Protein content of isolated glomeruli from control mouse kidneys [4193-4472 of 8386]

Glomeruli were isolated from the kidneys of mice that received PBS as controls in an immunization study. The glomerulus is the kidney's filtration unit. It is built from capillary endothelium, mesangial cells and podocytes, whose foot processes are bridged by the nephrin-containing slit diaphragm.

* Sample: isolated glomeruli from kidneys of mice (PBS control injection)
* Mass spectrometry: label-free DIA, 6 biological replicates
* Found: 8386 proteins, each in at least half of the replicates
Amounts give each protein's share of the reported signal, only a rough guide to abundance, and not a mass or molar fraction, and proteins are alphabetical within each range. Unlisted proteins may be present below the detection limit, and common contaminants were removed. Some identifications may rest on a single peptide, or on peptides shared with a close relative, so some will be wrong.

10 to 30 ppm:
{"gene name": "A2m", "accession": "Q6GQT1"}
{"gene name": "Acbd3", "accession": "Q8BMP6"}
{"gene name": "Adamtsl5", "accession": "D3Z689"}
{"gene name": "Adck1", "accession": "Q9D0L4"}
{"gene name": "Adcy9", "accession": "P51830"}
{"gene name": "Aftph", "accession": "Q80WT5"}
{"gene name": "Agap3", "accession": "Q8VHH5"}
{"gene name": "Alkbh5", "accession": "Q3TSG4"}
{"gene name": "Angel2", "accession": "Q8K1C0"}
{"gene name": "Ankle2", "accession": "Q6P1H6"}
{"gene name": "Anxa13", "accession": "Q99JG3"}
{"gene name": "Apof", "accession": "Q91V80"}
{"gene name": "Aprt", "accession": "P08030"}
{"gene name": "Arfgef1", "accession": "G3X9K3"}
{"gene name": "Arfgef2", "accession": "A2A5R2"}
{"gene name": "Arid2", "accession": "E9Q7E2"}
{"gene name": "Arl15", "accession": "Q8BGR6"}
{"gene name": "Arl6ip6", "accession": "Q8BH07"}
{"gene name": "Ate1", "accession": "Q9Z2A5"}
{"gene name": "Atl1", "accession": "Q8BH66"}
{"gene name": "Atp13a3", "accession": "Q5XF89"}
{"gene name": "B4galt1", "accession": "P15535"}
{"gene name": "Babam1", "accession": "Q3UI43"}
{"gene name": "Bag2", "accession": "Q91YN9"}
{"gene name": "Bax", "accession": "Q07813"}
{"gene name": "Bcar1", "accession": "Q61140"}
{"gene name": "Bltp1", "accession": "A2AAE1"}
{"gene name": "Bola2", "accession": "Q8BGS2"}
{"gene name": "Brd1", "accession": "G5E8P1"}
{"gene name": "Brk1", "accession": "Q91VR8"}
{"gene name": "Calcoco1", "accession": "Q8CGU1"}
{"gene name": "Calcrl", "accession": "Q9R1W5"}
{"gene name": "Camp", "accession": "P51437"}
{"gene name": "Camsap2", "accession": "Q8C1B1"}
{"gene name": "Capn5", "accession": "O08688"}
{"gene name": "Carmil1", "accession": "Q6EDY6"}
{"gene name": "Cars2", "accession": "Q8BYM8"}
{"gene name": "Cc2d1a", "accession": "Q8K1A6"}
{"gene name": "Ccdc102a", "accession": "Q3TMW1"}
{"gene name": "Ccdc9", "accession": "Q8VC31"}
{"gene name": "Cd74", "accession": "P04441"}
{"gene name": "Cdc42bpa", "accession": "Q3UU96"}
{"gene name": "Cdhr5", "accession": "Q8VHF2"}
{"gene name": "Cdyl", "accession": "Q9WTK2"}
{"gene name": "Cenpa", "accession": "O35216"}
{"gene name": "Cep135", "accession": "Q6P5D4"}
{"gene name": "Cetn2", "accession": "Q9R1K9"}
{"gene name": "Cfap410", "accession": "Q8C6G1"}
{"gene name": "Cisd2", "accession": "Q9CQB5"}
{"gene name": "Clcc1", "accession": "Q99LI2"}
{"gene name": "Clec14a", "accession": "Q8VCP9"}
{"gene name": "Clec16a", "accession": "Q80U30"}
{"gene name": "Cmtm6", "accession": "Q9CZ69"}
{"gene name": "Cnn1", "accession": "Q08091"}
{"gene name": "COA4", "accession": "Q8BT51"}
{"gene name": "Coa6", "accession": "Q8BGD8"}
{"gene name": "Cox18", "accession": "Q8VC74"}
{"gene name": "Crtap", "accession": "Q9CYD3"}
{"gene name": "Ctbp2", "accession": "P56546"}
{"gene name": "Ctcf", "accession": "Q61164"}
{"gene name": "Cul1", "accession": "Q9WTX6"}
{"gene name": "Cybc1", "accession": "Q3TYS2"}
{"gene name": "Ddo", "accession": "Q922Z0"}
{"gene name": "Ddrgk1", "accession": "Q80WW9"}
{"gene name": "Ddx39a", "accession": "Q8VDW0"}
{"gene name": "Ddx3y", "accession": "Q62095"}
{"gene name": "Ddx47", "accession": "Q9CWX9"}
{"gene name": "Ddx56", "accession": "Q9D0R4"}
{"gene name": "Dedd", "accession": "Q9Z1L3"}
{"gene name": "Dhcr7", "accession": "O88455"}
{"gene name": "Dhrs11", "accession": "Q3U0B3"}
{"gene name": "Dhx29", "accession": "Q6PGC1"}
{"gene name": "Dnah11", "accession": "E9Q7N9"}
{"gene name": "Dnlz", "accession": "Q9D113"}
{"gene name": "Dtd1", "accession": "Q9DD18"}
{"gene name": "Dtnbp1", "accession": "Q91WZ8"}
{"gene name": "Ebna1bp2", "accession": "Q9D903"}
{"gene name": "Ebp", "accession": "P70245"}
{"gene name": "Eef1e1", "accession": "Q9D1M4"}
{"gene name": "Egfl8", "accession": "Q6GUQ1"}
{"gene name": "Eif2s3y", "accession": "Q9Z0N2"}
{"gene name": "Erg", "accession": "P81270"}
{"gene name": "Exosc5", "accession": "Q9CRA8"}
{"gene name": "Faf1", "accession": "P54731"}
{"gene name": "Fam3c", "accession": "Q91VU0"}
{"gene name": "Fam91a1", "accession": "Q3UVG3"}
{"gene name": "Fhip1b", "accession": "Q3U2I3"}
{"gene name": "Fmc1", "accession": "Q9CR13"}
{"gene name": "Fmnl1", "accession": "Q9JL26"}
{"gene name": "Foxc1", "accession": "Q61572"}
{"gene name": "Frk", "accession": "Q922K9"}
{"gene name": "Fut8", "accession": "Q9WTS2"}
{"gene name": "Gipc1", "accession": "Q9Z0G0"}
{"gene name": "Gja5", "accession": "Q01231"}
{"gene name": "Glrx2", "accession": "Q923X4"}
{"gene name": "Gm12666", "accession": "A2AMD0"}
{"gene name": "Gpat3", "accession": "Q8C0N2"}
{"gene name": "Gpatch11", "accession": "Q3UFS4"}
{"gene name": "Grtp1", "accession": "Q9D3N8"}
{"gene name": "Gtpbp4", "accession": "Q99ME9"}
{"gene name": "Gusb", "accession": "P12265"}
{"gene name": "Hbs1l", "accession": "Q69ZS7"}
{"gene name": "Homer1", "accession": "Q9Z2Y3"}
{"gene name": "Hs1bp3", "accession": "Q3TC93"}
{"gene name": "Htt", "accession": "P42859"}
{"gene name": "Igf1", "accession": "P05017"}
{"gene name": "Igha", "accession": "P01878"}
{"gene name": "Ighmbp2", "accession": "P40694"}
{"gene name": "Igkv1-117", "accession": "A0A140T8M0"}
{"gene name": "Igkv12-44", "accession": "A0A140T8M2"}
{"gene name": "Igkv14-100", "accession": "A0A075B5K7"}
{"gene name": "Igkv5-43", "accession": "A0A0B4J1J2"}
{"gene name": "Inip", "accession": "Q3TXT3"}
{"gene name": "Ino80d", "accession": "Q66JY2"}
{"gene name": "Ints7", "accession": "Q7TQK1"}
{"gene name": "Isoc1", "accession": "Q91V64"}
{"gene name": "Isy1", "accession": "Q69ZQ2"}
{"gene name": "Jam2", "accession": "Q9JI59"}
{"gene name": "Kbtbd11", "accession": "Q8BNW9"}
{"gene name": "Kiaa2013", "accession": "Q91X21"}
{"gene name": "Kif1c", "accession": "O35071"}
{"gene name": "Leap2", "accession": "Q91V13"}
{"gene name": "Lgalsl", "accession": "Q8VED9"}
{"gene name": "Lmf2", "accession": "Q8C3X8"}
{"gene name": "Lsm12", "accession": "Q9D0R8"}
{"gene name": "Lsm14a", "accession": "Q8K2F8"}
{"gene name": "Lyrm7", "accession": "Q9DA03"}
{"gene name": "Lyrm9", "accession": "Q3UN90"}
{"gene name": "Lzic", "accession": "Q8K3C3"}
{"gene name": "Mafk", "accession": "Q61827"}
{"gene name": "Magoh/Magohb", "accession": "P61327"}
{"gene name": "Mbd3", "accession": "Q9Z2D8"}
{"gene name": "MGI:1913526", "accession": "Q9D937"}
{"gene name": "MGI:1924672", "accession": "Q9CWB7"}
{"gene name": "Mios", "accession": "Q8VE19"}
{"gene name": "Misp", "accession": "Q9D279"}
{"gene name": "Mrpl32", "accession": "Q9DCI9"}
{"gene name": "Mrpl51", "accession": "Q9CPY1"}
{"gene name": "Mrpl57", "accession": "Q9CQF8"}
{"gene name": "Mtor", "accession": "Q9JLN9"}
{"gene name": "Mtrf1l", "accession": "Q8BJU9"}
{"gene name": "Mup10", "accession": "A2BIN1"}
{"gene name": "Myom3", "accession": "A2ABU4"}
{"gene name": "Nasp", "accession": "Q99MD9"}
{"gene name": "Nbas", "accession": "E9Q411"}
{"gene name": "Nccrp1", "accession": "G3X9C2"}
{"gene name": "Ncor1", "accession": "Q60974"}
{"gene name": "Ndc1", "accession": "Q8VCB1"}
{"gene name": "Ndufaf7", "accession": "Q9CWG8"}
{"gene name": "Necap1", "accession": "Q9CR95"}
{"gene name": "Nelfe", "accession": "P19426"}
{"gene name": "Nfkb1", "accession": "P25799"}
{"gene name": "Nfxl1", "accession": "E9Q8I7"}
{"gene name": "Nipal3", "accession": "Q8BGN5"}
{"gene name": "Nkap", "accession": "Q9D0F4"}
{"gene name": "Nkapd1", "accession": "E9PUQ3"}
{"gene name": "Nmral1", "accession": "Q8K2T1"}
{"gene name": "Nmrk1", "accession": "Q91W63"}
{"gene name": "Noa1", "accession": "Q9JJG9"}
{"gene name": "Notch2", "accession": "O35516"}
{"gene name": "Nubp1", "accession": "Q9R060"}
{"gene name": "Nubp2", "accession": "Q9R061"}
{"gene name": "Nudt8", "accession": "Q9CR24"}
{"gene name": "Osbpl9", "accession": "A2A8Z1"}
{"gene name": "Otud7b", "accession": "B2RUR8"}
{"gene name": "Oxld1", "accession": "Q9CR10"}
{"gene name": "P3h1", "accession": "Q3V1T4"}
{"gene name": "Paf1", "accession": "Q8K2T8"}
{"gene name": "Parp12", "accession": "Q8BZ20"}
{"gene name": "Parp3", "accession": "Q3ULW8"}
{"gene name": "Pcdh12", "accession": "O55134"}
{"gene name": "Pcf11", "accession": "G3X9Z4"}
{"gene name": "Pcyox1l", "accession": "Q8C7K6"}
{"gene name": "Pdcd4", "accession": "Q61823"}
{"gene name": "Pde8a", "accession": "O88502"}
{"gene name": "Peak1", "accession": "Q69Z38"}
{"gene name": "Pef1", "accession": "Q8BFY6"}
{"gene name": "Pgpep1", "accession": "Q9ESW8"}
{"gene name": "Pi4k2a", "accession": "Q2TBE6"}
{"gene name": "Pitpnc1", "accession": "Q8K4R4"}
{"gene name": "Pkn2", "accession": "Q8BWW9"}
{"gene name": "Plcd3", "accession": "Q8K2J0"}
{"gene name": "Plcg1", "accession": "Q62077"}
{"gene name": "Plekho2", "accession": "Q8K124"}
{"gene name": "Plxdc2", "accession": "Q9DC11"}
{"gene name": "Polr1d", "accession": "P97304"}
{"gene name": "Polr1h", "accession": "Q791N7"}
{"gene name": "Ppig", "accession": "A2AR02"}
{"gene name": "Ppp2r5e", "accession": "Q61151"}
{"gene name": "Prkg1", "accession": "P0C605"}
{"gene name": "Prmt5", "accession": "Q8CIG8"}
{"gene name": "Prr12", "accession": "E9PYL2"}
{"gene name": "Prune1", "accession": "Q8BIW1"}
{"gene name": "Psat1", "accession": "Q99K85"}
{"gene name": "Psmb7", "accession": "P70195"}
{"gene name": "Psmd14", "accession": "O35593"}
{"gene name": "Psmf1", "accession": "Q8BHL8"}
{"gene name": "Ptprj", "accession": "Q64455"}
{"gene name": "Rab33b", "accession": "O35963"}
{"gene name": "Rabac1", "accession": "Q9Z0S9"}
{"gene name": "Rai1", "accession": "Q61818"}
{"gene name": "Ralbp1", "accession": "Q62172"}
{"gene name": "Ranbp3", "accession": "Q9CT10"}
{"gene name": "Rbbp5", "accession": "Q8BX09"}
{"gene name": "Rcor1", "accession": "Q8CFE3"}
{"gene name": "Reep4", "accession": "Q8K072"}
{"gene name": "Rgl3", "accession": "Q3UYI5"}
{"gene name": "Rhoc", "accession": "Q62159"}
{"gene name": "RO60", "accession": "O08848"}
{"gene name": "Ror1", "accession": "Q9Z139"}
{"gene name": "Rragc", "accession": "Q99K70"}
{"gene name": "RtcA", "accession": "Q9D7H3"}
{"gene name": "Sacs", "accession": "Q9JLC8"}
{"gene name": "Sar1a", "accession": "P36536"}
{"gene name": "Scarf2", "accession": "P59222"}
{"gene name": "Sde2", "accession": "Q8K1J5"}
{"gene name": "Sec63", "accession": "Q8VHE0"}
{"gene name": "Sema4b", "accession": "Q62179"}
{"gene name": "Sfrp1", "accession": "Q8C4U3"}
{"gene name": "Sfswap", "accession": "Q3USH5"}
{"gene name": "Sh3d19", "accession": "Q91X43"}
{"gene name": "Sidt2", "accession": "Q8CIF6"}
{"gene name": "Slc19a1", "accession": "P41438"}
{"gene name": "Slc25a21", "accession": "Q8BZ09"}
{"gene name": "Slc33a1", "accession": "Q99J27"}
{"gene name": "Slc39a7", "accession": "Q31125"}
{"gene name": "Smdt1", "accession": "Q9DB10"}
{"gene name": "Smim8", "accession": "Q9CQQ0"}
{"gene name": "Smndc1", "accession": "Q8BGT7"}
{"gene name": "Smpd1", "accession": "Q04519"}
{"gene name": "Snapin", "accession": "Q9Z266"}
{"gene name": "Snrnp27", "accession": "Q8K194"}
{"gene name": "Snrpg", "accession": "P62309"}
{"gene name": "Sorl1", "accession": "O88307"}
{"gene name": "Speg", "accession": "Q62407"}
{"gene name": "Stk25", "accession": "Q9Z2W1"}
{"gene name": "Stt3b", "accession": "Q3TDQ1"}
{"gene name": "Stxbp4", "accession": "Q9WV89"}
{"gene name": "Sugp1", "accession": "Q8CH02"}
{"gene name": "Sugt1", "accession": "Q9CX34"}
{"gene name": "Svep1", "accession": "A2AVA0"}
{"gene name": "Synm", "accession": "Q70IV5"}
{"gene name": "Taf5", "accession": "Q8C092"}
{"gene name": "Tdrp", "accession": "Q8C5P7"}
{"gene name": "Terf2", "accession": "O35144"}
{"gene name": "Terf2ip", "accession": "Q91VL8"}
{"gene name": "Tgfbr3", "accession": "O88393"}
{"gene name": "Them6", "accession": "Q80ZW2"}
{"gene name": "Thoc2", "accession": "B1AZI6"}
{"gene name": "Timmdc1", "accession": "Q8BUY5"}
{"gene name": "Timp3", "accession": "P39876"}
{"gene name": "Tk2", "accession": "Q9R088"}
{"gene name": "Tmem192", "accession": "Q9CXT7"}
{"gene name": "Tmem201", "accession": "A2A8U2"}
{"gene name": "Tnfaip8", "accession": "Q921Z5"}
{"gene name": "Tomm34", "accession": "Q9CYG7"}
{"gene name": "Tor3a", "accession": "Q9ER38"}
{"gene name": "Trappc4", "accession": "Q9ES56"}
{"gene name": "Tsc22d1", "accession": "P62500"}
{"gene name": "Tspan13", "accession": "Q9D8C2"}
{"gene name": "Ttc28", "accession": "Q80XJ3"}
{"gene name": "Tyk2", "accession": "Q9R117"}
{"gene name": "Ubap2", "accession": "Q91VX2"}
{"gene name": "Ubp1", "accession": "Q811S7"}
{"gene name": "Ubtd2/Ubtd1", "accession": "Q6PGH0"}
{"gene name": "Uckl1", "accession": "Q91YL3"}
{"gene name": "Usf1", "accession": "Q61069"}
{"gene name": "Usp20", "accession": "Q8C6M1"}
{"gene name": "Usp4", "accession": "P35123"}
{"gene name": "Vipas39", "accession": "Q8BGQ1"}
{"gene name": "Vma22", "accession": "Q8VE99"}
{"gene name": "Washc4", "accession": "Q3UMB9"}
{"gene name": "Wdr18", "accession": "Q4VBE8"}
{"gene name": "Wfdc16", "accession": "A2A5H4"}
{"gene name": "Zc3h14", "accession": "Q8BJ05"}
{"gene name": "Zc3h7b", "accession": "F8VPP8"}
{"gene name": "Zcchc24", "accession": "B2RVL6"}
{"gene name": "Zfp512b", "accession": "B7ZCR6"}
{"gene name": "Zmynd11", "accession": "Q8R5C8"}
{"gene name": "Zw10", "accession": "O54692"}